**CDON – Cell adhesion molecule-related/down-regulated by oncogenes, Homo sapiens [Q4KMG0]**

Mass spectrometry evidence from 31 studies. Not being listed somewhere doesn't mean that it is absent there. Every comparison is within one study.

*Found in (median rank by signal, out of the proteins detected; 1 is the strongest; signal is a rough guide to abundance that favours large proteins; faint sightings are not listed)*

  vitreous humor — #310 of 640 (1 study)
  aqueous humor — #460 of 940 (4 studies, 380 to 500)
  Ewing sarcoma cells — #2400 of 7300 (1 study)
  vertebra — #2500 of 5700 (1 study)
  D283 Med cells — #3800 of 9600 (1 study)
  embryoid bodies — #3800 of 9000 (1 study)
  foreskin fibroblasts — #4700 of 9000 (1 study)
  embryonic stem cells — #5300 of 9300 (2 studies, 5100 to 5600)
  JJN-3 cells — #5300 of 8400 (1 study)
  lymphoma cell lines — #6400 of 9100 (1 study)

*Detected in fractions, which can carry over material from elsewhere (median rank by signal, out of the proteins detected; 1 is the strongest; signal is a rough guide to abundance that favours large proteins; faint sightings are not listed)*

  HFFF-TERT fibroblasts, cell surface — #320 of 1200 (1 study)

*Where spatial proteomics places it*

  plasma membrane — HEK293 cells

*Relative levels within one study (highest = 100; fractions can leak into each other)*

  HCC2157 cells 100, HCC1599 cells 57, BT-549 cells 49, MDA-MB-468 cells 41, down to SUM185PE cells 38
  embryoid bodies 100, foreskin fibroblasts 69, embryonic stem cells 54

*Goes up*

  embryoid bodies differentiated from human H9 embryonic stem cells vs human H9 embryonic stem cells; embryoid body differentiation vs undifferentiated stem cells: 1.8-fold (n=3)
  embryoid bodies differentiated from human HS980 embryonic stem cells vs human HS980 embryonic stem cells; embryoid body differentiation vs undifferentiated stem cells: 2.7-fold (n=3)
  human Huh7 hepatoma cells; 10 mM FAC vs untreated: 2-fold (n=4)
  human Huh7 hepatoma cells; 10 mM FAC with copper vs untreated: 2.2-fold (n=4)
  early-stage non-small cell lung cancer tumours; large cell neuroendocrine carcinoma vs adenocarcinoma: 2.2-fold (n=10)
  human PANC-1 pancreatic cancer cells; RMC-7977 (168 h) vs DMSO: 2-fold (n=3)
  human PaTu-8902 pancreatic cancer cells; 5 uM brequinar (24 h) vs DMSO: 1.5-fold (n=3)
  human SU-DHL-6 diffuse large B cell lymphoma cells; EZH2 inhibitor vs DMSO: 2.1-fold (n=4)
  human SU-DHL-6 diffuse large B cell lymphoma cells; DOT1L inhibitor plus EZH2 inhibitor vs DMSO: 2.1-fold (n=4)

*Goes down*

  albumin-depleted amniotic fluid from pregnant women; about 31-33 weeks vs about 20 weeks of gestation: 1.7-fold (n=7)
  albumin-depleted amniotic fluid from pregnant women; about 31-33 weeks vs about 26 weeks of gestation: 1.4-fold (n=7)
  human HEK293 wild-type cells; hypoxia (1% O2, 1 week) vs normoxia (21% O2): quantified only in Normoxia (n=3)
  human HEK cells with inducible His-tagged SPG7; doxycycline-induced SPG7 E409Q vs uninduced (DMSO): 2.6-fold (n=5)
  H9 human embryonic stem cells differentiating into induced neurons by NGN2 induction; day 1 vs day 0 of neuronal differentiation: 1.5-fold (n=2)
  H9 human embryonic stem cells differentiating into induced neurons by NGN2 induction; day 4 vs day 0 of neuronal differentiation: 2.2-fold (n=2)
  H9 human embryonic stem cells differentiating into induced neurons by NGN2 induction; day 6 vs day 0 of neuronal differentiation: 3.4-fold (n=2)
  H9 human embryonic stem cells differentiating into induced neurons by NGN2 induction; day 8 vs day 0 of neuronal differentiation: 4-fold (n=2)
  H9 human embryonic stem cells differentiating into induced neurons by NGN2 induction; day 10 vs day 0 of neuronal differentiation: 8.4-fold (n=2)
  human induced pluripotent stem cells 201B7 vs human dermal fibroblasts HDF1388 in culture; iPSC 201B7 vs parental dermal fibroblasts: 13-fold (n=3)
  human KOLF2.1J iPSCs differentiated into neurons in culture; day 3 of neuronal differentiation vs undifferentiated iPSCs: 1.8-fold (n=5)
  human KOLF2.1J iPSCs differentiated into neurons in culture; day 7 of neuronal differentiation vs undifferentiated iPSCs: 1.8-fold (n=5)
  human KOLF2.1J iPSCs differentiated into neurons in culture; day 10 of neuronal differentiation vs undifferentiated iPSCs: 4.1-fold (n=5)
  human KOLF2.1J iPSCs differentiated into neurons in culture; day 14 of neuronal differentiation vs undifferentiated iPSCs: 2.8-fold (n=5); this study has 2 more such comparisons
  serum-free culture medium of human MDA-MB-231 breast cancer cells; palbociclib (7 days) vs DMSO: 1.5-fold (n=3)
  human NCI-H660 cells; compound T (48 h) vs DMSO: quantified only in H660 DMSO (n=3)
  human U251 glioblastoma cells under continuous temozolomide treatment; temozolomide for 6 days vs untreated: 2.1-fold (n=5)
  human U251 glioblastoma cells under continuous temozolomide treatment; temozolomide for 10 days vs untreated: 1.7-fold (n=5)

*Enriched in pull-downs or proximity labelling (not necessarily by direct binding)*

  streptavidin pull-downs of surface proximity-biotinylated proteins from human BLM melanoma cells; anti-PD-L1 proximity biotinylation pull-down vs IgG1 isotype control: quantified only in anti-PD-L1 (n=3)
  streptavidin pull-downs of biotinylated proteins from human Flp-In T-REx 293 cells expressing TurboID fusions; TurboID-TMEM192 vs cytosolic TurboID-NES, both after starvation and replenishment: quantified only in TMEM192 replenished (n=3)